**Gallus gallus ZNF148 Uncharacterized protein**

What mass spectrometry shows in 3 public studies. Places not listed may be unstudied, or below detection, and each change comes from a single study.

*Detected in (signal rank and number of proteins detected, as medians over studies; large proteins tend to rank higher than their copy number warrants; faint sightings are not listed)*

DT40 cells; no. 3600 of 6100 (1 study)
bursa of Fabricius (Gallus gallus with Reticuloendotheliosis virus); no. 3700 of 5600 (1 study)

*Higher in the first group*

chondrogenic micromass cultures from chicken embryonic limb bud chondroprogenitor cells; day 6 vs day 1 of chondrogenic culture: 1.8x (n=3)